Danio rerio aimp2 – Aminoacyl tRNA synthase complex-interacting multifunctional protein 2 [F1R182]

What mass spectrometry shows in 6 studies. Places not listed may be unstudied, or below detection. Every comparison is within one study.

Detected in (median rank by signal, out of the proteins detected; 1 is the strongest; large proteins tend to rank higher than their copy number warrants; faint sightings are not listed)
  PAC2 cells — no. 850 of 6400 (1 study)
  larval trunk — no. 1700 of 5700 (1 study)
  larva — no. 1400 of 3700 (2 studies, 860 to 2000)
  liver — no. 1700 of 5200 (1 study)
  atrium — no. 2300 of 5300 (1 study)
  ventricle — no. 2300 of 5000 (1 study)